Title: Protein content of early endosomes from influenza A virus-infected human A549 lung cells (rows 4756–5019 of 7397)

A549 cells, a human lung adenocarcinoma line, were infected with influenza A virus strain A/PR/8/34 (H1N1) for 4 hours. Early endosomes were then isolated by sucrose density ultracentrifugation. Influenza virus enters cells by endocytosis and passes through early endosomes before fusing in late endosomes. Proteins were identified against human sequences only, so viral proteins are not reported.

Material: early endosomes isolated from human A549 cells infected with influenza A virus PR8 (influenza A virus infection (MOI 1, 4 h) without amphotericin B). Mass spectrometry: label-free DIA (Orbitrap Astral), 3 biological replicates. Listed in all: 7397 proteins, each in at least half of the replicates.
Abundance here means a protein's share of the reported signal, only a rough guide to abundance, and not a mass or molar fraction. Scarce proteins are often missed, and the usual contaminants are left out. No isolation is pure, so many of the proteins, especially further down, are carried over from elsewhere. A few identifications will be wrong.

{"Rank": 4756, "Gene": "LAMA3", "Abundance (ppm)": 13, "Detected in": "3/3"}
{"Rank": 4757, "Gene": "PGS1", "Abundance (ppm)": 13, "Detected in": "3/3"}
{"Rank": 4758, "Gene": "SBNO1", "Abundance (ppm)": 13, "Detected in": "3/3"}
{"Rank": 4759, "Gene": "AFG2B", "Abundance (ppm)": 13, "Detected in": "3/3"}
{"Rank": 4760, "Gene": "OGN", "Abundance (ppm)": 13, "Detected in": "3/3"}
{"Rank": 4761, "Gene": "GATAD2B", "Abundance (ppm)": 13, "Detected in": "3/3"}
{"Rank": 4762, "Gene": "IDH3B", "Abundance (ppm)": 13, "Detected in": "3/3"}
{"Rank": 4763, "Gene": "SCAF1", "Abundance (ppm)": 13, "Detected in": "3/3"}
{"Rank": 4764, "Gene": "VPS36", "Abundance (ppm)": 13, "Detected in": "3/3"}
{"Rank": 4765, "Gene": "SPC24", "Abundance (ppm)": 13, "Detected in": "3/3"}
{"Rank": 4766, "Gene": "S100A14", "Abundance (ppm)": 13, "Detected in": "3/3"}
{"Rank": 4767, "Gene": "CPSF3", "Abundance (ppm)": 13, "Detected in": "3/3"}
{"Rank": 4768, "Gene": "CEACAM1", "Abundance (ppm)": 13, "Detected in": "3/3"}
{"Rank": 4769, "Gene": "MPST", "Abundance (ppm)": 13, "Detected in": "3/3"}
{"Rank": 4770, "Gene": "PLPP6", "Abundance (ppm)": 12, "Detected in": "3/3"}
{"Rank": 4771, "Gene": "ARIH2", "Abundance (ppm)": 12, "Detected in": "3/3"}
{"Rank": 4772, "Gene": "GBA2", "Abundance (ppm)": 12, "Detected in": "3/3"}
{"Rank": 4773, "Gene": "FZD3", "Abundance (ppm)": 12, "Detected in": "3/3"}
{"Rank": 4774, "Gene": "CYLD", "Abundance (ppm)": 12, "Detected in": "3/3"}
{"Rank": 4775, "Gene": "ARL6IP4", "Abundance (ppm)": 12, "Detected in": "3/3"}
{"Rank": 4776, "Gene": "TEP1", "Abundance (ppm)": 12, "Detected in": "3/3"}
{"Rank": 4777, "Gene": "PTCD3", "Abundance (ppm)": 12, "Detected in": "3/3"}
{"Rank": 4778, "Gene": "ECPAS", "Abundance (ppm)": 12, "Detected in": "3/3"}
{"Rank": 4779, "Gene": "FAM98C", "Abundance (ppm)": 12, "Detected in": "3/3"}
{"Rank": 4780, "Gene": "C19orf25", "Abundance (ppm)": 12, "Detected in": "3/3"}
{"Rank": 4781, "Gene": "TCTN3", "Abundance (ppm)": 12, "Detected in": "3/3"}
{"Rank": 4782, "Gene": "TYMS", "Abundance (ppm)": 12, "Detected in": "3/3"}
{"Rank": 4783, "Gene": "EED", "Abundance (ppm)": 12, "Detected in": "3/3"}
{"Rank": 4784, "Gene": "SLITRK5", "Abundance (ppm)": 12, "Detected in": "3/3"}
{"Rank": 4785, "Gene": "IGF2BP2", "Abundance (ppm)": 12, "Detected in": "3/3"}
{"Rank": 4786, "Gene": "MRPL43", "Abundance (ppm)": 12, "Detected in": "3/3"}
{"Rank": 4787, "Gene": "PEX5", "Abundance (ppm)": 12, "Detected in": "3/3"}
{"Rank": 4788, "Gene": "ITGB1BP1", "Abundance (ppm)": 12, "Detected in": "3/3"}
{"Rank": 4789, "Gene": "YIPF2", "Abundance (ppm)": 12, "Detected in": "3/3"}
{"Rank": 4790, "Gene": "ERICH1", "Abundance (ppm)": 12, "Detected in": "3/3"}
{"Rank": 4791, "Gene": "FAM219A", "Abundance (ppm)": 12, "Detected in": "3/3"}
{"Rank": 4792, "Gene": "SH3D19", "Abundance (ppm)": 12, "Detected in": "3/3"}
{"Rank": 4793, "Gene": "TCEAL4", "Abundance (ppm)": 12, "Detected in": "3/3"}
{"Rank": 4794, "Gene": "KIFC3", "Abundance (ppm)": 12, "Detected in": "3/3"}
{"Rank": 4795, "Gene": "PCDH1", "Abundance (ppm)": 12, "Detected in": "3/3"}
{"Rank": 4796, "Gene": "DPP9", "Abundance (ppm)": 12, "Detected in": "3/3"}
{"Rank": 4797, "Gene": "ABCB7", "Abundance (ppm)": 12, "Detected in": "3/3"}
{"Rank": 4798, "Gene": "BAZ1B", "Abundance (ppm)": 12, "Detected in": "3/3"}
{"Rank": 4799, "Gene": "PEX19", "Abundance (ppm)": 12, "Detected in": "3/3"}
{"Rank": 4800, "Gene": "C2CD2L", "Abundance (ppm)": 12, "Detected in": "3/3"}
{"Rank": 4801, "Gene": "POLR2A", "Abundance (ppm)": 12, "Detected in": "3/3"}
{"Rank": 4802, "Gene": "PDE6D", "Abundance (ppm)": 12, "Detected in": "3/3"}
{"Rank": 4803, "Gene": "CDK5RAP2", "Abundance (ppm)": 12, "Detected in": "3/3"}
{"Rank": 4804, "Gene": "VPS9D1", "Abundance (ppm)": 12, "Detected in": "3/3"}
{"Rank": 4805, "Gene": "RASSF2", "Abundance (ppm)": 12, "Detected in": "3/3"}
{"Rank": 4806, "Gene": "SEC14L1", "Abundance (ppm)": 12, "Detected in": "3/3"}
{"Rank": 4807, "Gene": "NOSIP", "Abundance (ppm)": 12, "Detected in": "3/3"}
{"Rank": 4808, "Gene": "RNFT2", "Abundance (ppm)": 12, "Detected in": "3/3"}
{"Rank": 4809, "Gene": "ACY1", "Abundance (ppm)": 12, "Detected in": "3/3"}
{"Rank": 4810, "Gene": "BTF3L4", "Abundance (ppm)": 12, "Detected in": "3/3"}
{"Rank": 4811, "Gene": "UBE4B", "Abundance (ppm)": 12, "Detected in": "3/3"}
{"Rank": 4812, "Gene": "NDUFS4", "Abundance (ppm)": 12, "Detected in": "3/3"}
{"Rank": 4813, "Gene": "FGD6", "Abundance (ppm)": 12, "Detected in": "3/3"}
{"Rank": 4814, "Gene": "MED24", "Abundance (ppm)": 12, "Detected in": "3/3"}
{"Rank": 4815, "Gene": "CDC40", "Abundance (ppm)": 12, "Detected in": "3/3"}
{"Rank": 4816, "Gene": "WUGSC:H_RG054D04.1", "Abundance (ppm)": 12, "Detected in": "3/3"}
{"Rank": 4817, "Gene": "KDM3B", "Abundance (ppm)": 12, "Detected in": "3/3"}
{"Rank": 4818, "Gene": "PUS7", "Abundance (ppm)": 12, "Detected in": "3/3"}
{"Rank": 4819, "Gene": "ABCB10", "Abundance (ppm)": 12, "Detected in": "3/3"}
{"Rank": 4820, "Gene": "CEP76", "Abundance (ppm)": 12, "Detected in": "3/3"}
{"Rank": 4821, "Gene": "MICU2", "Abundance (ppm)": 12, "Detected in": "3/3"}
{"Rank": 4822, "Gene": "NUDT3", "Abundance (ppm)": 12, "Detected in": "3/3"}
{"Rank": 4823, "Gene": "RPRD2", "Abundance (ppm)": 12, "Detected in": "3/3"}
{"Rank": 4824, "Gene": "NOP53", "Abundance (ppm)": 12, "Detected in": "3/3"}
{"Rank": 4825, "Gene": "COQ9", "Abundance (ppm)": 12, "Detected in": "3/3"}
{"Rank": 4826, "Gene": "DFFA", "Abundance (ppm)": 12, "Detected in": "3/3"}
{"Rank": 4827, "Gene": "USP47", "Abundance (ppm)": 12, "Detected in": "3/3"}
{"Rank": 4828, "Gene": "SMARCC2", "Abundance (ppm)": 12, "Detected in": "3/3"}
{"Rank": 4829, "Gene": "CSTF1", "Abundance (ppm)": 12, "Detected in": "3/3"}
{"Rank": 4830, "Gene": "NUP160", "Abundance (ppm)": 12, "Detected in": "3/3"}
{"Rank": 4831, "Gene": "PAK1", "Abundance (ppm)": 12, "Detected in": "3/3"}
{"Rank": 4832, "Gene": "ARHGEF2", "Abundance (ppm)": 12, "Detected in": "3/3"}
{"Rank": 4833, "Gene": "EXOSC3", "Abundance (ppm)": 12, "Detected in": "3/3"}
{"Rank": 4834, "Gene": "METTL16", "Abundance (ppm)": 12, "Detected in": "3/3"}
{"Rank": 4835, "Gene": "NDC80", "Abundance (ppm)": 12, "Detected in": "3/3"}
{"Rank": 4836, "Gene": "ATG7", "Abundance (ppm)": 12, "Detected in": "3/3"}
{"Rank": 4837, "Gene": "SFRP1", "Abundance (ppm)": 12, "Detected in": "3/3"}
{"Rank": 4838, "Gene": "ARHGAP10", "Abundance (ppm)": 12, "Detected in": "3/3"}
{"Rank": 4839, "Gene": "MON1A", "Abundance (ppm)": 12, "Detected in": "3/3"}
{"Rank": 4840, "Gene": "ADPRS", "Abundance (ppm)": 12, "Detected in": "3/3"}
{"Rank": 4841, "Gene": "NGEF", "Abundance (ppm)": 12, "Detected in": "3/3"}
{"Rank": 4842, "Gene": "RNF20", "Abundance (ppm)": 12, "Detected in": "3/3"}
{"Rank": 4843, "Gene": "OPTN", "Abundance (ppm)": 12, "Detected in": "3/3"}
{"Rank": 4844, "Gene": "TEX10", "Abundance (ppm)": 12, "Detected in": "3/3"}
{"Rank": 4845, "Gene": "MRPL19", "Abundance (ppm)": 12, "Detected in": "3/3"}
{"Rank": 4846, "Gene": "ABL2", "Abundance (ppm)": 12, "Detected in": "3/3"}
{"Rank": 4847, "Gene": "MRPL46", "Abundance (ppm)": 12, "Detected in": "3/3"}
{"Rank": 4848, "Gene": "HECTD3", "Abundance (ppm)": 12, "Detected in": "3/3"}
{"Rank": 4849, "Gene": "IPO11", "Abundance (ppm)": 12, "Detected in": "3/3"}
{"Rank": 4850, "Gene": "PDE10A", "Abundance (ppm)": 12, "Detected in": "3/3"}
{"Rank": 4851, "Gene": "MRPL23", "Abundance (ppm)": 12, "Detected in": "3/3"}
{"Rank": 4852, "Gene": "ZFYVE1", "Abundance (ppm)": 12, "Detected in": "3/3"}
{"Rank": 4853, "Gene": "ENTPD5", "Abundance (ppm)": 12, "Detected in": "3/3"}
{"Rank": 4854, "Gene": "IRF2BP1", "Abundance (ppm)": 12, "Detected in": "3/3"}
{"Rank": 4855, "Gene": "HMG20A", "Abundance (ppm)": 12, "Detected in": "3/3"}
{"Rank": 4856, "Gene": "TRABD", "Abundance (ppm)": 12, "Detected in": "3/3"}
{"Rank": 4857, "Gene": "BIRC6", "Abundance (ppm)": 12, "Detected in": "3/3"}
{"Rank": 4858, "Gene": "PSMD10", "Abundance (ppm)": 12, "Detected in": "3/3"}
{"Rank": 4859, "Gene": "KLHL26", "Abundance (ppm)": 12, "Detected in": "3/3"}
{"Rank": 4860, "Gene": "HDDC2", "Abundance (ppm)": 12, "Detected in": "3/3"}
{"Rank": 4861, "Gene": "TACC3", "Abundance (ppm)": 12, "Detected in": "3/3"}
{"Rank": 4862, "Gene": "MTMR3", "Abundance (ppm)": 12, "Detected in": "3/3"}
{"Rank": 4863, "Gene": "PRKCH", "Abundance (ppm)": 12, "Detected in": "3/3"}
{"Rank": 4864, "Gene": "COA7", "Abundance (ppm)": 12, "Detected in": "3/3"}
{"Rank": 4865, "Gene": "RNF214", "Abundance (ppm)": 12, "Detected in": "3/3"}
{"Rank": 4866, "Gene": "DHPS", "Abundance (ppm)": 12, "Detected in": "3/3"}
{"Rank": 4867, "Gene": "ACAD10", "Abundance (ppm)": 12, "Detected in": "3/3"}
{"Rank": 4868, "Gene": "RPP30", "Abundance (ppm)": 12, "Detected in": "3/3"}
{"Rank": 4869, "Gene": "MRPS22", "Abundance (ppm)": 12, "Detected in": "3/3"}
{"Rank": 4870, "Gene": "COL5A2", "Abundance (ppm)": 12, "Detected in": "3/3"}
{"Rank": 4871, "Gene": "NAPB", "Abundance (ppm)": 12, "Detected in": "3/3"}
{"Rank": 4872, "Gene": "LIN7B", "Abundance (ppm)": 12, "Detected in": "3/3"}
{"Rank": 4873, "Gene": "HAUS6", "Abundance (ppm)": 12, "Detected in": "3/3"}
{"Rank": 4874, "Gene": "CDH4", "Abundance (ppm)": 12, "Detected in": "3/3"}
{"Rank": 4875, "Gene": "B7Z7F2", "Abundance (ppm)": 12, "Detected in": "3/3"}
{"Rank": 4876, "Gene": "MRPL58", "Abundance (ppm)": 12, "Detected in": "3/3"}
{"Rank": 4877, "Gene": "RNF40", "Abundance (ppm)": 12, "Detected in": "3/3"}
{"Rank": 4878, "Gene": "KIFC1", "Abundance (ppm)": 12, "Detected in": "3/3"}
{"Rank": 4879, "Gene": "SUCLG1", "Abundance (ppm)": 12, "Detected in": "3/3"}
{"Rank": 4880, "Gene": "SLC27A5", "Abundance (ppm)": 12, "Detected in": "3/3"}
{"Rank": 4881, "Gene": "ARHGAP5", "Abundance (ppm)": 12, "Detected in": "3/3"}
{"Rank": 4882, "Gene": "KIF9", "Abundance (ppm)": 12, "Detected in": "3/3"}
{"Rank": 4883, "Gene": "NCAPG", "Abundance (ppm)": 12, "Detected in": "3/3"}
{"Rank": 4884, "Gene": "TULP3", "Abundance (ppm)": 12, "Detected in": "3/3"}
{"Rank": 4885, "Gene": "MCCC2", "Abundance (ppm)": 12, "Detected in": "3/3"}
{"Rank": 4886, "Gene": "VIPAS39", "Abundance (ppm)": 12, "Detected in": "3/3"}
{"Rank": 4887, "Gene": "ATAD2", "Abundance (ppm)": 12, "Detected in": "3/3"}
{"Rank": 4888, "Gene": "MRPL50", "Abundance (ppm)": 12, "Detected in": "3/3"}
{"Rank": 4889, "Gene": "FA2H", "Abundance (ppm)": 12, "Detected in": "3/3"}
{"Rank": 4890, "Gene": "TTI1", "Abundance (ppm)": 12, "Detected in": "3/3"}
{"Rank": 4891, "Gene": "XRN1", "Abundance (ppm)": 12, "Detected in": "3/3"}
{"Rank": 4892, "Gene": "IBTK", "Abundance (ppm)": 12, "Detected in": "3/3"}
{"Rank": 4893, "Gene": "CASP7", "Abundance (ppm)": 12, "Detected in": "3/3"}
{"Rank": 4894, "Gene": "ALDH4A1", "Abundance (ppm)": 12, "Detected in": "3/3"}
{"Rank": 4895, "Gene": "APOE", "Abundance (ppm)": 12, "Detected in": "3/3"}
{"Rank": 4896, "Gene": "MTA2", "Abundance (ppm)": 12, "Detected in": "3/3"}
{"Rank": 4897, "Gene": "ROR2", "Abundance (ppm)": 12, "Detected in": "3/3"}
{"Rank": 4898, "Gene": "TREX2", "Abundance (ppm)": 12, "Detected in": "2/3"}
{"Rank": 4899, "Gene": "USP25", "Abundance (ppm)": 12, "Detected in": "3/3"}
{"Rank": 4900, "Gene": "ARHGAP26", "Abundance (ppm)": 12, "Detected in": "3/3"}
{"Rank": 4901, "Gene": "ANKIB1", "Abundance (ppm)": 12, "Detected in": "3/3"}
{"Rank": 4902, "Gene": "USP54", "Abundance (ppm)": 12, "Detected in": "3/3"}
{"Rank": 4903, "Gene": "PPA2", "Abundance (ppm)": 12, "Detected in": "3/3"}
{"Rank": 4904, "Gene": "FUT4", "Abundance (ppm)": 12, "Detected in": "3/3"}
{"Rank": 4905, "Gene": "VPS26C", "Abundance (ppm)": 12, "Detected in": "3/3"}
{"Rank": 4906, "Gene": "WIPF1", "Abundance (ppm)": 12, "Detected in": "3/3"}
{"Rank": 4907, "Gene": "SPAG7", "Abundance (ppm)": 12, "Detected in": "3/3"}
{"Rank": 4908, "Gene": "C1orf122", "Abundance (ppm)": 12, "Detected in": "3/3"}
{"Rank": 4909, "Gene": "PUS1", "Abundance (ppm)": 12, "Detected in": "3/3"}
{"Rank": 4910, "Gene": "IFI35", "Abundance (ppm)": 12, "Detected in": "3/3"}
{"Rank": 4911, "Gene": "TMEM151A", "Abundance (ppm)": 12, "Detected in": "3/3"}
{"Rank": 4912, "Gene": "NUDCD3", "Abundance (ppm)": 12, "Detected in": "3/3"}
{"Rank": 4913, "Gene": "GNL3L", "Abundance (ppm)": 12, "Detected in": "3/3"}
{"Rank": 4914, "Gene": "GPR39", "Abundance (ppm)": 12, "Detected in": "3/3"}
{"Rank": 4915, "Gene": "FBXL20", "Abundance (ppm)": 12, "Detected in": "3/3"}
{"Rank": 4916, "Gene": "DSTYK", "Abundance (ppm)": 12, "Detected in": "3/3"}
{"Rank": 4917, "Gene": "MYL6B", "Abundance (ppm)": 12, "Detected in": "3/3"}
{"Rank": 4918, "Gene": "SBF2", "Abundance (ppm)": 12, "Detected in": "3/3"}
{"Rank": 4919, "Gene": "BFAR", "Abundance (ppm)": 12, "Detected in": "3/3"}
{"Rank": 4920, "Gene": "GNAO1", "Abundance (ppm)": 12, "Detected in": "3/3"}
{"Rank": 4921, "Gene": "MUL1", "Abundance (ppm)": 12, "Detected in": "3/3"}
{"Rank": 4922, "Gene": "ZCCHC4", "Abundance (ppm)": 12, "Detected in": "3/3"}
{"Rank": 4923, "Gene": "GLE1", "Abundance (ppm)": 12, "Detected in": "3/3"}
{"Rank": 4924, "Gene": "RRM2", "Abundance (ppm)": 12, "Detected in": "3/3"}
{"Rank": 4925, "Gene": "SEL1L3", "Abundance (ppm)": 12, "Detected in": "3/3"}
{"Rank": 4926, "Gene": "ATG2B", "Abundance (ppm)": 12, "Detected in": "3/3"}
{"Rank": 4927, "Gene": "HAUS5", "Abundance (ppm)": 12, "Detected in": "3/3"}
{"Rank": 4928, "Gene": "DHRS7B", "Abundance (ppm)": 12, "Detected in": "3/3"}
{"Rank": 4929, "Gene": "NBEAL1", "Abundance (ppm)": 12, "Detected in": "3/3"}
{"Rank": 4930, "Gene": "VIRMA", "Abundance (ppm)": 12, "Detected in": "3/3"}
{"Rank": 4931, "Gene": "HAS2", "Abundance (ppm)": 12, "Detected in": "3/3"}
{"Rank": 4932, "Gene": "BDKRB2", "Abundance (ppm)": 12, "Detected in": "3/3"}
{"Rank": 4933, "Gene": "GDPD3", "Abundance (ppm)": 12, "Detected in": "3/3"}
{"Rank": 4934, "Gene": "LHPP", "Abundance (ppm)": 12, "Detected in": "3/3"}
{"Rank": 4935, "Gene": "ANKS3", "Abundance (ppm)": 12, "Detected in": "3/3"}
{"Rank": 4936, "Gene": "TRAPPC13", "Abundance (ppm)": 12, "Detected in": "3/3"}
{"Rank": 4937, "Gene": "SIGMAR1", "Abundance (ppm)": 12, "Detected in": "3/3"}
{"Rank": 4938, "Gene": "GORAB", "Abundance (ppm)": 12, "Detected in": "3/3"}
{"Rank": 4939, "Gene": "GPR155", "Abundance (ppm)": 11, "Detected in": "3/3"}
{"Rank": 4940, "Gene": "DNTTIP2", "Abundance (ppm)": 11, "Detected in": "3/3"}
{"Rank": 4941, "Gene": "AMPD2", "Abundance (ppm)": 11, "Detected in": "3/3"}
{"Rank": 4942, "Gene": "SNX18", "Abundance (ppm)": 11, "Detected in": "3/3"}
{"Rank": 4943, "Gene": "NDUFAF4", "Abundance (ppm)": 11, "Detected in": "3/3"}
{"Rank": 4944, "Gene": "WDR55", "Abundance (ppm)": 11, "Detected in": "3/3"}
{"Rank": 4945, "Gene": "DMD", "Abundance (ppm)": 11, "Detected in": "3/3"}
{"Rank": 4946, "Gene": "CFAP298", "Abundance (ppm)": 11, "Detected in": "3/3"}
{"Rank": 4947, "Gene": "MRPL41", "Abundance (ppm)": 11, "Detected in": "3/3"}
{"Rank": 4948, "Gene": "CERS4", "Abundance (ppm)": 11, "Detected in": "3/3"}
{"Rank": 4949, "Gene": "SERPING1", "Abundance (ppm)": 11, "Detected in": "3/3"}
{"Rank": 4950, "Gene": "CCNB1", "Abundance (ppm)": 11, "Detected in": "3/3"}
{"Rank": 4951, "Gene": "CHD1", "Abundance (ppm)": 11, "Detected in": "3/3"}
{"Rank": 4952, "Gene": "CTBP2", "Abundance (ppm)": 11, "Detected in": "3/3"}
{"Rank": 4953, "Gene": "TMEM161B", "Abundance (ppm)": 11, "Detected in": "3/3"}
{"Rank": 4954, "Gene": "LCMT1", "Abundance (ppm)": 11, "Detected in": "3/3"}
{"Rank": 4955, "Gene": "COX6B1", "Abundance (ppm)": 11, "Detected in": "3/3"}
{"Rank": 4956, "Gene": "DAB2IP", "Abundance (ppm)": 11, "Detected in": "3/3"}
{"Rank": 4957, "Gene": "PEG10", "Abundance (ppm)": 11, "Detected in": "3/3"}
{"Rank": 4958, "Gene": "MRPL53", "Abundance (ppm)": 11, "Detected in": "3/3"}
{"Rank": 4959, "Gene": "KLHL9", "Abundance (ppm)": 11, "Detected in": "3/3"}
{"Rank": 4960, "Gene": "PLA2G7", "Abundance (ppm)": 11, "Detected in": "3/3"}
{"Rank": 4961, "Gene": "CCDC85C", "Abundance (ppm)": 11, "Detected in": "3/3"}
{"Rank": 4962, "Gene": "UTP25", "Abundance (ppm)": 11, "Detected in": "3/3"}
{"Rank": 4963, "Gene": "AMACR", "Abundance (ppm)": 11, "Detected in": "3/3"}
{"Rank": 4964, "Gene": "NECTIN1", "Abundance (ppm)": 11, "Detected in": "3/3"}
{"Rank": 4965, "Gene": "MRPL24", "Abundance (ppm)": 11, "Detected in": "3/3"}
{"Rank": 4966, "Gene": "SPATS2", "Abundance (ppm)": 11, "Detected in": "3/3"}
{"Rank": 4967, "Gene": "PPP1R13L", "Abundance (ppm)": 11, "Detected in": "3/3"}
{"Rank": 4968, "Gene": "HDGFL3", "Abundance (ppm)": 11, "Detected in": "3/3"}
{"Rank": 4969, "Gene": "ARHGEF28", "Abundance (ppm)": 11, "Detected in": "3/3"}
{"Rank": 4970, "Gene": "EML2", "Abundance (ppm)": 11, "Detected in": "3/3"}
{"Rank": 4971, "Gene": "RBSN", "Abundance (ppm)": 11, "Detected in": "3/3"}
{"Rank": 4972, "Gene": "CES3", "Abundance (ppm)": 11, "Detected in": "3/3"}
{"Rank": 4973, "Gene": "RANBP3", "Abundance (ppm)": 11, "Detected in": "3/3"}
{"Rank": 4974, "Gene": "LARGE1", "Abundance (ppm)": 11, "Detected in": "3/3"}
{"Rank": 4975, "Gene": "LTN1", "Abundance (ppm)": 11, "Detected in": "3/3"}
{"Rank": 4976, "Gene": "SUN1", "Abundance (ppm)": 11, "Detected in": "3/3"}
{"Rank": 4977, "Gene": "CCDC186", "Abundance (ppm)": 11, "Detected in": "3/3"}
{"Rank": 4978, "Gene": "TK2", "Abundance (ppm)": 11, "Detected in": "3/3"}
{"Rank": 4979, "Gene": "GDH", "Abundance (ppm)": 11, "Detected in": "3/3"}
{"Rank": 4980, "Gene": "B4E022", "Abundance (ppm)": 11, "Detected in": "3/3"}
{"Rank": 4981, "Gene": "RIN1", "Abundance (ppm)": 11, "Detected in": "3/3"}
{"Rank": 4982, "Gene": "NBEAL2", "Abundance (ppm)": 11, "Detected in": "3/3"}
{"Rank": 4983, "Gene": "SMAD1", "Abundance (ppm)": 11, "Detected in": "3/3"}
{"Rank": 4984, "Gene": "ARHGAP23", "Abundance (ppm)": 11, "Detected in": "3/3"}
{"Rank": 4985, "Gene": "BCKDHA", "Abundance (ppm)": 11, "Detected in": "3/3"}
{"Rank": 4986, "Gene": "PDCD2L", "Abundance (ppm)": 11, "Detected in": "3/3"}
{"Rank": 4987, "Gene": "CTNS", "Abundance (ppm)": 11, "Detected in": "3/3"}
{"Rank": 4988, "Gene": "SSH1", "Abundance (ppm)": 11, "Detected in": "3/3"}
{"Rank": 4989, "Gene": "PIK3R2", "Abundance (ppm)": 11, "Detected in": "3/3"}
{"Rank": 4990, "Gene": "ARHGAP22", "Abundance (ppm)": 11, "Detected in": "3/3"}
{"Rank": 4991, "Gene": "SERF2", "Abundance (ppm)": 11, "Detected in": "3/3"}
{"Rank": 4992, "Gene": "CSTF3", "Abundance (ppm)": 11, "Detected in": "3/3"}
{"Rank": 4993, "Gene": "DNAH9", "Abundance (ppm)": 11, "Detected in": "3/3"}
{"Rank": 4994, "Gene": "URB2", "Abundance (ppm)": 11, "Detected in": "3/3"}
{"Rank": 4995, "Gene": "KIF21A", "Abundance (ppm)": 11, "Detected in": "3/3"}
{"Rank": 4996, "Gene": "HMGCL", "Abundance (ppm)": 11, "Detected in": "3/3"}
{"Rank": 4997, "Gene": "RASSF10", "Abundance (ppm)": 11, "Detected in": "3/3"}
{"Rank": 4998, "Gene": "TUBB2A", "Abundance (ppm)": 11, "Detected in": "3/3"}
{"Rank": 4999, "Gene": "COIL", "Abundance (ppm)": 11, "Detected in": "3/3"}
{"Rank": 5000, "Gene": "S100A16", "Abundance (ppm)": 11, "Detected in": "3/3"}
{"Rank": 5001, "Gene": "TYW5", "Abundance (ppm)": 11, "Detected in": "3/3"}
{"Rank": 5002, "Gene": "VAV3", "Abundance (ppm)": 11, "Detected in": "3/3"}
{"Rank": 5003, "Gene": "IL27RA", "Abundance (ppm)": 11, "Detected in": "3/3"}
{"Rank": 5004, "Gene": "MFAP3L", "Abundance (ppm)": 11, "Detected in": "3/3"}
{"Rank": 5005, "Gene": "ITGB3", "Abundance (ppm)": 11, "Detected in": "3/3"}
{"Rank": 5006, "Gene": "CRNKL1", "Abundance (ppm)": 11, "Detected in": "3/3"}
{"Rank": 5007, "Gene": "WDR45B", "Abundance (ppm)": 11, "Detected in": "3/3"}
{"Rank": 5008, "Gene": "RRP15", "Abundance (ppm)": 11, "Detected in": "3/3"}
{"Rank": 5009, "Gene": "POP4", "Abundance (ppm)": 11, "Detected in": "3/3"}
{"Rank": 5010, "Gene": "POLE", "Abundance (ppm)": 11, "Detected in": "3/3"}
{"Rank": 5011, "Gene": "ITPKC", "Abundance (ppm)": 11, "Detected in": "3/3"}
{"Rank": 5012, "Gene": "INTS14", "Abundance (ppm)": 11, "Detected in": "3/3"}
{"Rank": 5013, "Gene": "TGFB2", "Abundance (ppm)": 11, "Detected in": "3/3"}
{"Rank": 5014, "Gene": "CHURC1", "Abundance (ppm)": 11, "Detected in": "3/3"}
{"Rank": 5015, "Gene": "MAGED1", "Abundance (ppm)": 11, "Detected in": "3/3"}
{"Rank": 5016, "Gene": "NDUFS8", "Abundance (ppm)": 11, "Detected in": "3/3"}
{"Rank": 5017, "Gene": "SMCHD1", "Abundance (ppm)": 11, "Detected in": "3/3"}
{"Rank": 5018, "Gene": "MAP3K21", "Abundance (ppm)": 11, "Detected in": "3/3"}
{"Rank": 5019, "Gene": "HECTD4", "Abundance (ppm)": 11, "Detected in": "3/3"}